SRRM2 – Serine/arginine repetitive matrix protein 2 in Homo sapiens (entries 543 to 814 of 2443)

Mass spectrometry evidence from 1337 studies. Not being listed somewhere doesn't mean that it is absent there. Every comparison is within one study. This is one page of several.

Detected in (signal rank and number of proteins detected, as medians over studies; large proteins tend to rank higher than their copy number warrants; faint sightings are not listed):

CD3+ T cells  no. 930 of 3100 (1 study)
HGEK-16 gingival keratinocytes (Homo sapiens with Aggregatibacter aphrophilus)  no. 960 of 3300 (1 study)
midbrain organoids  no. 1100 of 4400 (2 studies, 750 to 1500)
regulatory T cells  no. 930 of 3100 (1 study)
HGEK-16 gingival keratinocytes (Homo sapiens with Aggregatibacter actinomycetemcomitans)  no. 960 of 3300 (1 study)
iPSC-derived cardioids  no. 1100 of 4600 (1 study)
epidermis  no. 810 of 2300 (3 studies, 160 to 810)
bone marrow mesenchymal stem cells  no. 1400 of 7100 (1 study)
organotypic epidermis  no. 1400 of 6700 (1 study)
neuroepithelial stem cells  no. 970 of 3200 (1 study)
iPSC-derived cardiomyocytes  no. 1200 of 4600 (8 studies, middle half 440 to 1700)
NUGC cells  no. 810 of 2200 (1 study)
luminal progenitor cells  no. 1300 of 5800 (1 study)
melanoma tumor  no. 910 of 2700 (1 study)
brain organoids (Homo sapiens with Oropouche virus)  no. 1300 of 5200 (1 study)
skin dermal-epidermal junction  no. 530 of 920 (1 study)
adipose-derived stem cells  no. 970 of 3100 (1 study)
placenta barrier model  no. 1500 of 7000 (1 study)
IMR-32 cells  no. 990 of 3200 (1 study)
MKN cells  no. 840 of 2200 (1 study)
retinal pigment epithelium  no. 1500 of 7100 (1 study)
olfactory neuroepithelial cells  no. 960 of 2900 (1 study)
SK-MEL-239 cells  no. 1200 of 4700 (1 study)
pleura  no. 1300 of 5500 (1 study)
HPAC cells  no. 880 of 2400 (3 studies, 630 to 990)
conventional CD4+ T cells  no. 980 of 3000 (1 study)
HepAD38 cells  no. 1200 of 4400 (1 study)
Capan-2 cells  no. 890 of 2400 (3 studies, 840 to 1100)
SCaBER cells  no. 1300 of 5400 (1 study)
podocytes  no. 980 of 2900 (1 study)
CD8+ T cells  no. 890 of 2400 (4 studies, 630 to 1100)
pancreatic stroma  no. 820 of 2000 (1 study)
KGN cells  no. 1200 of 4100 (3 studies, 780 to 1200)
dermal fibroblasts  no. 1400 of 5700 (9 studies, middle half 990 to 1700)
intracellular in epithelial cells (Pseudomonas aeruginosa with Homo sapiens)  no. 1200 of 4200 (1 study)
skin fibroblasts  no. 1200 of 4300 (8 studies, middle half 940 to 1800)
patient-derived tumoroids  no. 1500 of 6600 (1 study)
articular chondrocytes  no. 1600 of 7200 (1 study)
glomeruli  no. 1100 of 3400 (2 studies, 410 to 1800)
786-O cells  no. 830 of 1900 (2 studies, 720 to 940)
MUTZ-3 cells  no. 1200 of 4200 (1 study)
H1792 cells  no. 1000 of 2900 (1 study)
bronchoalveolar lavage fluid  no. 580 of 910 (1 study)
2102Ep cells  no. 1100 of 3200 (1 study)
liver spheroids  no. 1500 of 5900 (1 study)
bone marrow mesenchymal stromal cells  no. 1300 of 4800 (2 studies, 1000 to 1700)
myoblasts  no. 1000 of 2700 (2 studies, 920 to 1100)
internal thoracic artery endothelial cells  no. 1100 of 3000 (1 study)
Huh7 xenograft tumor (Homo sapiens with Mus musculus)  no. 1300 of 4400 (1 study)
stem cell-derived islets  no. 1300 of 4700 (1 study)
triple-negative breast cancer cells  no. 940 of 2300 (1 study)
Hs 766T cells  no. 970 of 2400 (2 studies, 870 to 1100)
spinal cord  no. 570 of 820 (1 study)
epidermis of skin equivalent  no. 1200 of 3700 (1 study)
patient-derived glioblastoma cells  no. 1300 of 4100 (1 study)
pheochromocytoma cells  no. 1200 of 3600 (1 study)
cortical neurons  no. 940 of 2200 (1 study)
pancreatic tumor  no. 1800 of 7600 (3 studies, 1300 to 2100)
monocyte-derived macrophages  no. 1500 of 5700 (7 studies, 970 to 2200)
exocrine pancreas  no. 1600 of 5800 (2 studies, 1300 to 1800)
alveoli  no. 770 of 1400 (1 study)
prostate cancer organoids  no. 1700 of 7100 (1 study)
LGG275 astrocytoma cells  no. 1500 of 5300 (1 study)
exocrine pancreas parenchyma  no. 1000 of 2500 (1 study)
HCA2 fibroblasts  no. 920 of 2000 (1 study)
mature monocyte-derived dendritic cells  no. 1300 of 3800 (1 study)
LX-2 cells  no. 1800 of 7300 (2 studies, 700 to 2900)
prostate  no. 1400 of 4700 (2 studies, 1200 to 1700)
BEAS-2B cells  no. 1500 of 5100 (2 studies, 1400 to 1600)
A375R cells  no. 1600 of 5600 (1 study)
iPSC-derived midbrain progenitor cells  no. 1700 of 6700 (1 study)
H1944 cells  no. 1100 of 2700 (1 study)
colorectal tumor  no. 1400 of 4000 (5 studies, 720 to 1700)
foreskin fibroblasts  no. 1200 of 3000 (3 studies, 540 to 1500)
ReN-derived astrocytes  no. 1000 of 2300 (1 study)
CFPAC-1 cells  no. 1000 of 2200 (2 studies, 940 to 1100)
proximal tubular epithelial cells  no. 1700 of 6400 (1 study)
breast  no. 1600 of 5900 (3 studies, 520 to 5000)
colon  no. 1400 of 4400 (7 studies, 780 to 3000)
distal colon  no. 860 of 1600 (1 study)
mature monocyte-derived dendritic cells (Homo sapiens with human herpesvirus 2)  no. 1300 of 3800 (1 study)
lung microvascular endothelial cells  no. 1500 of 4600 (1 study)
HepaRG cells  no. 1100 of 2300 (2 studies, 740 to 1400)
nasal mucosa  no. 1400 of 4000 (1 study)
monocyte-derived mature dendritic cells  no. 1400 of 3900 (1 study)
monocyte-derived mature dendritic cells (Homo sapiens with Human alphaherpesvirus 2)  no. 1400 of 3900 (1 study)
iPSC-derived macrophages  no. 1500 of 4500 (4 studies, 1100 to 2200)
differentiated neurons  no. 1300 of 3200 (1 study)
proximal colon  no. 890 of 1600 (1 study)
soleus muscle  no. 1700 of 5800 (1 study)
NCI-H292 cells  no. 1000 of 2000 (1 study)
frontal lobe  no. 1200 of 3000 (1 study)
vertebra bone marrow  no. 1700 of 5400 (1 study)
CD8+ T cell clones  no. 1200 of 2800 (1 study)
skeletal muscle myotubes  no. 1300 of 3400 (2 studies, 1000 to 1700)
SK-N-BE(2)-C cells  no. 1600 of 4700 (1 study)
HFF-1 cells (Homo sapiens with Monkeypox virus)  no. 1300 of 3000 (1 study)
limbal epithelial stem cells  no. 1500 of 4100 (1 study)
pancreatic tumor epithelium  no. 1300 of 3200 (1 study)
pancreatic stellate cells  no. 1500 of 4200 (1 study)
monocyte-derived dendritic cells  no. 1100 of 2100 (1 study)
dentate gyrus  no. 1600 of 4900 (1 study)
brain  no. 1700 of 5100 (3 studies)
QH cells  no. 1400 of 3500 (1 study)
WI-38 cells  no. 1200 of 2500 (1 study)
intestinal epithelial cell monolayers  no. 1800 of 5500 (1 study)
differentiated SH-SY5Y cells  no. 870 of 1300 (1 study)
bone marrow mesenchymal progenitor cells  no. 1400 of 3500 (1 study)
SGBS preadipocytes  no. 1200 of 2600 (1 study)
lung  no. 1300 of 3100 (7 studies, 450 to 2700)
monocyte-derived mature dendritic cells (Homo sapiens with Human alphaherpesvirus 1)  no. 1500 of 3900 (1 study)
cardiac organoids  no. 1800 of 5200 (2 studies, 1000 to 2500)
SU-DIPGXIII cells  no. 1200 of 2600 (1 study)
oral squamous cell carcinoma  no. 1600 of 4600 (1 study)
pancreatic duct-like organoids  no. 1800 of 5200 (2 studies, 1400 to 2200)
mature monocyte-derived dendritic cells (Homo sapiens with human herpesvirus 1)  no. 1500 of 3800 (1 study)
C3A cells  no. 1500 of 3400 (1 study)
OMM2.5 cells  no. 1400 of 3400 (1 study)
skin  no. 1500 of 3700 (7 studies, 320 to 2800)
stem cell-derived cardiomyocyte aggregates  no. 1600 of 4000 (1 study)
telencephalic organoids  no. 1900 of 5900 (1 study)
ascending colon  no. 1200 of 2300 (1 study)
cardiac fibroblasts  no. 1400 of 3200 (2 studies, 1200 to 1700)
leukemic stem/progenitor cells  no. 2200 of 7800 (1 study)
SK-HEP-1 cells  no. 1500 of 3600 (1 study)
mammary epithelial and breast cancer cell lines  no. 1700 of 4300 (1 study)
metastatic tumor  no. 1200 of 2100 (1 study)
neurons  no. 1900 of 5800 (1 study)
hepatocyte-like cells  no. 1500 of 3300 (1 study)
esophageal epithelium  no. 1300 of 2500 (1 study)
low-density neutrophils  no. 1500 of 3200 (1 study)
pancreatic ductal adenocarcinoma xenograft (Homo sapiens with Mus musculus)  no. 1400 of 2800 (1 study)
gingival fibroblasts (Homo sapiens with Human alphaherpesvirus 1)  no. 1900 of 5200 (1 study)
double-positive cells  no. 2000 of 5800 (1 study)
Huh7 cells (Homo sapiens with Dengue virus)  no. 1100 of 1800 (1 study)
ileum  no. 1600 of 3500 (1 study)
placental villi (Homo sapiens with Zika virus)  no. 1500 of 3200 (1 study)
CD4+ CAR-T cells  no. 1900 of 5100 (1 study)
Huh-7 Lunet cells  no. 1400 of 2700 (1 study)
mobilized peripheral blood CD34+ cells  no. 2500 of 8300 (1 study)
hepatocytes  no. 1600 of 3500 (7 studies, 1200 to 3000)
olfactory mucosa  no. 1600 of 3300 (1 study)
terminal ileum  no. 1100 of 1500 (1 study)
pelvis bone marrow  no. 2000 of 5500 (1 study)
primary hepatocytes  no. 2000 of 5400 (2 studies, 1500 to 2600)
skeletal muscle  no. 1900 of 4900 (2 studies, 810 to 3100)
placental villi  no. 1600 of 3200 (1 study)
colon mucosa  no. 1700 of 3700 (4 studies, 1500 to 2500)
cerebellum  no. 1700 of 3700 (4 studies, 1700 to 2100)
MDA-MB-436 cells  no. 1100 of 1600 (1 study)
HBLAK cells  no. 1400 of 2400 (1 study)
iPSC-derived dopaminergic neurons  no. 2600 of 8800 (1 study)
PANC-1 and stellate cell co-culture  no. 1300 of 2200 (1 study)
myotubes  no. 1400 of 2500 (3 studies, 1200 to 2200)
heart left ventricle  no. 2400 of 6800 (2 studies, 2000 to 2700)
craniopharyngioma  no. 1700 of 3600 (1 study)
HMEC-1 cells  no. 1700 of 3300 (1 study)
high-grade glioma  no. 1700 of 3500 (2 studies, 1400 to 2100)
motor cortex  no. 1600 of 3000 (1 study)
macrophages  no. 1800 of 3600 (2 studies, 1600 to 1900)
heart  no. 1800 of 3600 (2 studies, 880 to 2700)
blood neutrophils  no. 1900 of 4000 (6 studies, 1400 to 2900)
iPSC-derived microglia  no. 2400 of 6700 (2 studies, 750 to 4100)
intestinal organoid monolayers (Homo sapiens with microbial community)  no. 2400 of 6300 (1 study)
IMR-90 cells  no. 2600 of 7500 (1 study)
circulating osteoprogenitor cells  no. 1600 of 2900 (1 study)
nasal epithelium ALI culture  no. 2000 of 4300 (1 study)
cardiac microtissue  no. 1800 of 3300 (1 study)
skeletal muscle fibers  no. 1500 of 2400 (1 study)
kidney  no. 2000 of 3900 (5 studies, 1000 to 2400)
brown adipocytes  no. 1700 of 3100 (1 study)
endometrium  no. 2000 of 4000 (1 study)
jejunal mucosa  no. 2600 of 6400 (1 study)
skin-derived mast cells  no. 2000 of 4100 (1 study)
CA1 region of hippocampus  no. 2300 of 5300 (1 study)
synovial membrane  no. 2700 of 7000 (1 study)
iPSC-derived midbrain dopaminergic neurons  no. 2700 of 6800 (2 studies, 1900 to 3600)
hepatocyte spheroids  no. 1900 of 3400 (2 studies, 1800 to 2000)
metastatic pancreatic ductal adenocarcinoma tumor  no. 2800 of 7000 (1 study)
Tig120 fibroblasts  no. 2000 of 3500 (1 study)
right atrium  no. 2400 of 5200 (2 studies, 2200 to 2700)
hepatic progenitor cells  no. 2000 of 3400 (1 study)
urinary bladder  no. 2300 of 4600 (1 study)
neutrophils  no. 1900 of 3000 (2 studies, 1600 to 2100)
nasal epithelium ALI culture (Homo sapiens with Severe acute respiratory syndrome coronavirus 2)  no. 2200 of 4300 (1 study)
amniotic fluid cells  no. 1800 of 2700 (1 study)
left ventricle  no. 2700 of 6200 (3 studies, 2400 to 3300)
teratoma  no. 2000 of 3400 (1 study)
cultured adipocytes  no. 2700 of 6000 (1 study)
paraganglioma  no. 2100 of 3500 (1 study)
left atrium  no. 2600 of 5300 (1 study)
liver  no. 2500 of 4800 (14 studies, middle half 1800 to 2900)
bone marrow stromal stem cells  no. 2200 of 3700 (1 study)
jejunal enterocytes  no. 2800 of 6200 (1 study)
hippocampal graft (Homo sapiens with Mus musculus)  no. 3200 of 7600 (1 study)
prefrontal cortex  no. 3400 of 8500 (1 study)
mesangial cells  no. 3100 of 6800 (1 study)
adipocytes  no. 2100 of 3000 (1 study)
microglia  no. 3300 of 7200 (1 study)
entorhinal cortex  no. 2700 of 4800 (1 study)
cerebral cortex  no. 2400 of 3700 (3 studies, 450 to 3700)
Purkinje cells  no. 2300 of 3400 (1 study)
skin organoid epidermis  no. 3400 of 7100 (1 study)
hippocampus  no. 2800 of 4800 (3 studies, 2300 to 3100)
white matter  no. 2900 of 5200 (2 studies, 2400 to 3400)
thoracic aorta  no. 3400 of 6800 (1 study)
occipital cortex  no. 2600 of 3800 (1 study)
MDA-MB-415 cells  no. 2700 of 4000 (1 study)
interventricular septum  no. 3200 of 5400 (1 study)
vertebra  no. 3300 of 5700 (1 study)
bile duct  no. 3100 of 4600 (1 study)
perirhinal cortex  no. 3300 of 4900 (1 study)

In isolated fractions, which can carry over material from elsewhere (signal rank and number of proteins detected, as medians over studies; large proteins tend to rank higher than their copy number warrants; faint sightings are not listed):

HEK293T cells, polyG inclusions  no. 4 of 520 (1 study)
HEK293T cells, SDS-insoluble fraction  no. 11 of 280 (1 study)
HEK293 cells, chromatin  no. 46 of 4500 (1 study)
KU812 cells, RNA-binding proteome  no. 35 of 1400 (1 study)
Huh7 cells, cytoplasm  no. 73 of 5700 (1 study)
HEK293F cells, nucleus  no. 89 of 5100 (1 study)
RPE1 cells, chromatin  no. 88 of 4600 (1 study)
HEK293 cells, Sarkosyl-soluble fraction  no. 83 of 3300 (1 study)
KBM-7 cells, chromatin  no. 96 of 3200 (1 study)
Huh7 cells, nucleus  no. 140 of 4200 (1 study)
HAP1 cells, nucleus  no. 110 of 2400 (1 study)
foreskin fibroblasts, nucleus  no. 150 of 4500 (1 study)
HL-60 cells, nucleus  no. 81 of 1300 (1 study)
U2OS cells, SDS-insoluble fraction  no. 71 of 1000 (1 study)
fibroblasts, nucleus (Homo sapiens with Murine respirovirus)  no. 190 of 6600 (1 study)
HEK293 cells, polysome fractions 11-20  no. 110 of 2300 (1 study)
fibroblasts, nucleus  no. 200 of 6600 (1 study)
T-47D cells, extracellular vesicles  no. 70 of 690 (1 study)
Jurkat cells, nucleus  no. 120 of 1900 (1 study)
SU-DHL-5 cells, chromatin  no. 160 of 3400 (1 study)
HCT116 cells, cytoplasm  no. 180 of 3200 (1 study)
coronary artery endothelial cells, nucleus  no. 120 of 1200 (1 study)
H1299 cells, nuclear inclusions  no. 200 of 3300 (1 study)
HCT116 cells, nucleus  no. 210 of 3100 (4 studies, 27 to 1000)
RPE1 cells, DNA-protein cross-links  no. 180 of 2200 (1 study)
HEK293 cells, polysome fractions 9-10  no. 230 of 2900 (1 study)
U2OS cells, microtubule-enriched residue  no. 230 of 2800 (1 study)
lung cancer cell lines, culture medium  no. 310 of 4100 (1 study)
SH-SY5Y cells, cell surface  no. 240 of 2300 (1 study)
HEK293 cells, nucleus  no. 180 of 1200 (1 study)
HEK293 cells, nucleoplasm  no. 320 of 3700 (2 studies, 150 to 480)
naive pluripotent stem cells, chromatin  no. 420 of 5600 (1 study)
pancreatic cancer cell lines, culture medium  no. 370 of 4100 (1 study)
colorectal cancer cell lines, culture medium  no. 370 of 4100 (1 study)
RS4;11 cells, cell surface  no. 300 of 2600 (1 study)
cancer-associated fibroblasts, culture medium  no. 390 of 4100 (1 study)
HCT116 cells, membranes  no. 300 of 2400 (1 study)
HF-TERT fibroblasts, cell surface (Homo sapiens with human cytomegalovirus)  no. 260 of 1700 (1 study)
HEK293T cells, microsomes  no. 540 of 6400 (1 study)
HEK293T cells, SEC61b-positive ER membrane vesicles  no. 280 of 1700 (1 study)
PC-3 cells, membranes  no. 470 of 4600 (1 study)
SEM cells, cell surface  no. 340 of 2400 (1 study)
EBV B lymphoblastoid cells, cell surface  no. 360 of 2700 (1 study)
BV-173 cells, cell surface  no. 360 of 2500 (1 study)
HEK293T cells, REEP5-positive ER membrane vesicles  no. 440 of 3700 (1 study)
REH cells, nucleus  no. 270 of 1400 (1 study)
AMO-1 cells, cell surface  no. 400 of 3000 (2 studies, 340 to 460)
BEL-1 cells, cell surface  no. 350 of 2300 (1 study)
SUP-B15 cells, cell surface  no. 360 of 2300 (1 study)
U2OS cells, nucleus  no. 370 of 2300 (2 studies, 310 to 420)
Jurkat cells, SMA-resistant membranes  no. 300 of 1500 (1 study)
K562 cells, NP-40-soluble fraction  no. 560 of 5400 (1 study)
MDS-L cells, nucleus  no. 390 of 2400 (1 study)
A549 cells, nucleus  no. 310 of 1500 (1 study)
HEK293 cells, cytosol  no. 480 of 3500 (1 study)
HEK293 cells, soluble fraction  no. 530 of 4300 (1 study)
HEK293 cells, exported nanoparticle-condensate complexes  no. 410 of 2500 (1 study)
RPMI 8226 cells, cell surface  no. 420 of 2600 (2 studies, 290 to 550)
HL-60 cells, SMA-resistant membranes  no. 310 of 1400 (1 study)
U2OS cells, chromatin  no. 510 of 3600 (2 studies, 380 to 630)